Title: CTHT_0023020 (mRNA-capping enzyme subunit alpha), Chaetomium thermophilum [G0S4P1]

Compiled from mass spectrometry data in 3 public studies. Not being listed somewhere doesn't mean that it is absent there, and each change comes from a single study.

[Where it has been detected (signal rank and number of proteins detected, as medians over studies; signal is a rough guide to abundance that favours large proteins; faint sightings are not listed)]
* mycelium  no. 800 of 3700 (1 study)
* cultured cells  no. 1500 of 5000 (1 study)

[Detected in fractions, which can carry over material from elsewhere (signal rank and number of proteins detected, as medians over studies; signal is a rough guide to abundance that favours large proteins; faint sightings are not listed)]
* cultured cells, high-molecular-weight SEC fractions  no. 890 of 3000 (1 study)